## ZMO0444 – Lipolytic protein G-D-S-L family in Zymomonas mobilis

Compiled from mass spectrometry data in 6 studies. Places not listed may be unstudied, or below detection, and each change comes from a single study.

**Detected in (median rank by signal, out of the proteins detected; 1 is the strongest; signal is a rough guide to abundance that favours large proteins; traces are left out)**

  cultured cells; rank 670 of 1500 (6 studies, 590 to 1000)

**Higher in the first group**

  Zymomonas mobilis ZM4 cultures grown anaerobically; 100% hydrolysate vs minimal medium: 1.8x (n=3)

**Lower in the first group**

  cell pellets of Zymomonas mobilis ZM4 expressing Caulobacter crescentus glycosyl hydrolase GH3; cellobiose-adapted growth vs glucose growth: 1.7x (n=3)